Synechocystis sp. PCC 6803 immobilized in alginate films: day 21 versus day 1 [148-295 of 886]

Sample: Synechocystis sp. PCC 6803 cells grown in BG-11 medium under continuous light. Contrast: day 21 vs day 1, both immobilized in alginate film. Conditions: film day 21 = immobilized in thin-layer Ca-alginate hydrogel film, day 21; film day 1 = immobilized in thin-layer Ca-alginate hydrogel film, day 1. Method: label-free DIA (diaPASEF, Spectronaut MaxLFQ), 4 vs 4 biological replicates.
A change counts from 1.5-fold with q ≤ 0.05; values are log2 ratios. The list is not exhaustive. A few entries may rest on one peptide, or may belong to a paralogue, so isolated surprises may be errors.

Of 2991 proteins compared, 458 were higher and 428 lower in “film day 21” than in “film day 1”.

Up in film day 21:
Slr1444 protein (slr1444) [P73516]: +1.4, 4/4 agree; Sll2015 protein (sll2015) [P73663]: +1.4, 4/4 agree; Slr0885 protein (slr0885) [P73570]: +1.4, 4/4 agree; LPS glycosyltransferase IcsA (icsA) [P73401]: +1.4, 4/4 agree; Uncharacterized protein slr0271 (slr0271) [P73892]: +1.4, 3/3 agree; Cytochrome c6 (petJ) [P46445]: +1.4, 4/4 agree; Sulfide-quinone reductase (sll5036) [Q6ZEU4]: +1.4, 4/4 agree; Slr1913 protein (slr1913) [P73109]: +1.4, 4/4 agree; Sll1675 protein (sll1675) [P72786]: +1.4, 4/4 agree; Slr1747 protein (slr1747) [P73738]: +1.4, 4/4 agree; DUF4177 domain-containing protein (sll5002) [Q6ZEX8]: +1.4, 4/4 agree; Slr0316 protein (slr0316) [Q55923]: +1.4, 4/4 agree; Slr1812 protein (slr1812) [P73697]: +1.4, 4/4 agree; Arabinofuranosidase (abfB) [Q55841]: +1.4, 4/4 agree; Sll1355 protein (sll1355) [P73513]: +1.3, 4/4 agree.
Slr1084 protein (slr1084) [P72921]: +1.3, 4/4 agree; Slr1076 protein (slr1076) [P72911]: +1.3, 4/4 agree; Slr7102 protein (slr7102) [Q6ZE96]: +1.3, 4/4 agree; S-formylglutathione hydrolase (sll0992) [P73137]: +1.3, 4/4 agree; Universal stress protein Sll1388 (sll1388) [P74148]: +1.3, 4/4 agree; Cytochrome oxidase d subunit I (cydA) [P73159]: +1.3, 4/4 agree; Sll0167 protein (sll0167) [Q55561]: +1.3, 4/4 agree; Sll1863 protein (sll1863) [P74485]: +1.3, 4/4 agree; Slr0439 protein (slr0439) [Q55127]: +1.3, 4/4 agree; Uncharacterized protein slr1300 (slr1300) [P72835]: +1.3, 4/4 agree; Slr1115 protein (slr1115) [P72628]: +1.3, 4/4 agree; Slr0489 protein (slr0489) [Q55180]: +1.3, 4/4 agree; Slr5118 protein (slr5118) [Q6ZEL2]: +1.3, 4/4 agree; Sll1660 protein (sll1660) [P72810]: +1.3, 4/4 agree; Sll0995 protein (sll0995) [P73130]: +1.3, 4/4 agree.
Potassium channel (sll0261) [P74405]: +1.3, 4/4 agree; Slr1611 protein (slr1611) [P72889]: +1.2, 4/4 agree; Slr2010 protein (slr2010) [P73228]: +1.2, 4/4 agree; Slr1114 protein (slr1114) [P72627]: +1.2, 4/4 agree; ABC transporter (slr1113) [P72626]: +1.2, 4/4 agree; Slr1612 protein (slr1612) [P72890]: +1.2, 4/4 agree; histidine kinase (sll1334) [P74537]: +1.2, 4/4 agree; Slr0105 protein (slr0105) [Q55876]: +1.2, 4/4 agree; Uncharacterized protein sll0944 (sll0944) [P77971]: +1.2, 4/4 agree; Ssr1114 protein (ssr1114) [P74580]: +1.2, 4/4 agree; Slr1771 protein (slr1771) [P73052]: +1.2, 4/4 agree; Slr5017 protein (slr5017) [Q6ZEW3]: +1.2, 4/4 agree; Slr1704 protein (slr1704) [P73207]: +1.2, 4/4 agree; Slr0286 protein (slr0286) [P74408]: +1.2, 4/4 agree; Slr1077 protein (slr1077) [P72912]: +1.2, 4/4 agree.
Slr0498 protein (slr0498) [Q55815]: +1.2, 4/4 agree; Slr0184 protein (slr0184) [Q55573]: +1.2, 4/4 agree; Protein sll1483 (sll1483) [P74615]: +1.2, 4/4 agree; Non-heme chloroperoxidase (sll5080) [Q6ZEQ0]: +1.2, 4/4 agree; Sll1891 protein (sll1891) [P74109]: +1.2, 4/4 agree; Ssr1766 protein (ssr1766) [P72914]: +1.2, 4/4 agree; Putative ammonium transporter sll1017 (sll1017) [P72935]: +1.2, 4/4 agree; Sll0198 protein (sll0198) [Q55699]: +1.2, 4/4 agree; Slr1095 protein (slr1095) [P72739]: +1.2, 4/4 agree; Uncharacterized transporter sll1164 (sll1164) [P73771]: +1.2, 4/4 agree; Sll1620 protein (sll1620) [P73730]: +1.2, 4/4 agree; peptidylprolyl isomerase (slr0208) [Q55780]: +1.2, 3/3 agree; Sll0536 protein (sll0536) [Q55509]: +1.2, 4/4 agree; Ssl3382 protein (ssl3382) [P73630]: +1.2, 4/4 agree; Sll0157 protein (sll0157) [Q55571]: +1.1, 4/4 agree.
Slr1083 protein (slr1083) [P72920]: +1.1, 4/4 agree; Cytochrome b subunit of nitric oxide reductase (norB) [P74677]: +1.1, 4/4 agree; Slr7073 protein (slr7073) [Q6ZEC5]: +1.1, 4/4 agree; Slr2078 protein (slr2078) [P73381]: +1.1, 4/4 agree; Slr0686 protein (slr0686) [P72954]: +1.1, 4/4 agree; Slr1081 protein (slr1081) [P72918]: +1.1, 4/4 agree; Sec-independent protein translocase protein TatC (tatC) [P54086]: +1.1, 4/4 agree; Regulatory components of sensory transduction system (slr1760) [P73036]: +1.1, 4/4 agree; Sll0843 protein (sll0843) [P73756]: +1.1, 4/4 agree; Sll1652 protein (sll1652) [P72819]: +1.1, 4/4 agree; Sll1106 protein (sll1106) [P74720]: +1.1, 4/4 agree; Slr2018 protein (slr2018) [P73238]: +1.1, 4/4 agree; Slr0976 protein (slr0976) [P72879]: +1.1, 4/4 agree; Uncharacterized protein sll0925 (sll0925) [P72873]: +1.1, 4/4 agree.

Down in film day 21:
D-alanine--D-alanine ligase (ddl) [P73632]: -1.4, 4/4 agree; Slr1576 protein (slr1576) [P74609]: -1.3, 4/4 agree; Ssr1528 protein (ssr1528) [P74769]: -1.3, 4/4 agree; Geranylgeranyl diphosphate reductase (chlP) [Q55087]: -1.3, 4/4 agree; Slr1512 protein (slr1512) [P73953]: -1.3, 4/4 agree; ComE (comEc) [P73100]: -1.3, 4/4 agree; Slr1966 protein (slr1966) [P74105]: -1.3, 4/4 agree; Sll0328 protein (sll0328) [Q55599]: -1.3, 4/4 agree; Light-independent protochlorophyllide reductase iron-sulfur ATP-binding protein (chlL) [P28373]: -1.3, 4/4 agree; Slr0912 protein (slr0912) [Q55376]: -1.3, 4/4 agree; Sll1084 protein (sll1084) [P73260]: -1.3, 4/4 agree; Slr0476 protein (slr0476) [Q55171]: -1.3, 4/4 agree; Oxygen-independent coproporphyrinogen III oxidase (hemN) [P74132]: -1.3, 3/3 agree.
Probable tRNA-dihydrouridine synthase 1 (dus1) [Q55724]: -1.3, 4/4 agree; Tyrosine recombinase slr0733 (xerC) [P72680]: -1.3, 4/4 agree; ABC transporter (sll1878) [P74127]: -1.3, 4/4 agree; Ssr2554 protein (ssr2554) [P73961]: -1.3, 4/4 agree; Sll1359 protein (sll1359) [P73509]: -1.3, 4/4 agree; Sll0181 protein (sll0181) [Q55775]: -1.3, 3/3 agree; Two-component response regulator (slr6040) [Q6YRW4]: -1.3, 4/4 agree; tRNA-2-methylthio-N(6)-dimethylallyladenosine synthase (miaB) [P73127]: -1.3, 4/4 agree; Slr2052 protein (slr2052) [P73094]: -1.2, 4/4 agree; Slr2048 protein (slr2048) [P73091]: -1.2, 4/4 agree; Histidine biosynthesis bifunctional protein HisIE (hisI) [P74755]: -1.2, 4/4 agree; Holin (sll7070) [Q6ZEC8]: -1.2, 4/4 agree; Ssl1552 protein (ssl1552) [P74776]: -1.2, 3/3 agree.
B-carotene hydroxylase (bhy) [P73428]: -1.2, 3/3 agree; Sll0252 protein (sll0252) [P73876]: -1.2, 4/4 agree; Large ribosomal subunit protein bL33 (rpmG) [P48958]: -1.2, 4/4 agree; Slr6107 protein (slr6107) [Q6YRP7]: -1.2, 4/4 agree; Slr1472 protein (slr1472) [P74156]: -1.2, 4/4 agree; Sll1503 protein (sll1503) [P72998]: -1.2, 3/3 agree; Small ribosomal subunit protein bS20 (rpsT) [P73336]: -1.2, 4/4 agree; Translation initiation factor IF-1 (infA) [P73301]: -1.2, 4/4 agree; Endonuclease MutS2 (mutS2) [P73625]: -1.2, 4/4 agree; Carboxysome assembly protein CcmM (ccmM) [P72758]: -1.2, 4/4 agree; Methionine aminopeptidase C (sll0555) [P53581]: -1.2, 4/4 agree; Protease 4 (sppA) [P73689]: -1.2, 4/4 agree; Ssr1375 protein (ssr1375) [P74031]: -1.2, 4/4 agree.
Guanidine hydrolase (gdmH) [P73270]: -1.2, 4/4 agree; Sll1751 protein (sll1751) [P73060]: -1.2, 4/4 agree; Slr0023 protein (slr0023) [Q55441]: -1.2, 4/4 agree; Magnesium-chelatase subunit ChlD (chlD) [P72772]: -1.2, 4/4 agree; Slr0384 protein (slr0384) [Q55598]: -1.2, 4/4 agree; sn-1 oleoyl-lipid 12-desaturase (desA) [P20388]: -1.2, 4/4 agree; Sll1586 protein (sll1586) [P73871]: -1.2, 4/4 agree; Sll1765 protein (sll1765) [P73640]: -1.2, 4/4 agree; Heme oxygenase 1 (pbsA1) [P72849]: -1.1, 4/4 agree; Slr0482 protein (slr0482) [Q55175]: -1.1, 4/4 agree; Sll0931 protein (sll0931) [P72868]: -1.1, 4/4 agree; Large ribosomal subunit protein bL35 (rpmI) [P48959]: -1.1, 4/4 agree; Slr1288 protein (slr1288) [P74203]: -1.1, 4/4 agree.
Slr1135 protein (slr1135) [P73259]: -1.1, 4/4 agree; Slr0334 protein (slr0334) [Q55542]: -1.1, 4/4 agree; magnesium chelatase (chlH) [P73020]: -1.1, 4/4 agree; Sll0761 protein (sll0761) [Q55617]: -1.1, 4/4 agree; Membrane-associated protein slr1513 (slr1513) [P73954]: -1.1, 4/4 agree; Slr1928 protein (slr1928) [P74480]: -1.1, 4/4 agree; Sll1280 protein (sll1280) [P73529]: -1.1, 4/4 agree; Replication restart protein PriA (priA) [P74397]: -1.1, 4/4 agree; Sll5033 protein (sll5033) [Q6ZEU7]: -1.1, 4/4 agree; Slr0586 protein (slr0586) [P74722]: -1.1, 4/4 agree; Methionine aminopeptidase B (slr0786) [P53580]: -1.1, 4/4 agree; Ribulose bisphosphate carboxylase small subunit (cbbS) [P54206]: -1.1, 4/4 agree; RuBisCO chaperone RbcX (rbcX) [Q55670]: -1.1, 4/4 agree.
Slr0287 protein (slr0287) [P74411]: -1.1, 4/4 agree; UPF0150 protein ssl0259 (ssl0259) [P74458]: -1.1, 4/4 agree; Nitrate reductase (narB) [P73448]: -1.1, 4/4 agree; Ferredoxin (ssr3184) [P73649]: -1.1, 4/4 agree; Regulatory protein for beta-lactamase (sll1005) [P73023]: -1.1, 4/4 agree; Sll0812 protein (sll0812) [P74047]: -1.1, 4/4 agree; Slr0304 protein (slr0304) [Q55908]: -1.1, 4/4 agree; Biotin synthase (bioB) [P73538]: -1.1, 4/4 agree; Slr0294 protein (slr0294) [P74417]: -1.1, 4/4 agree.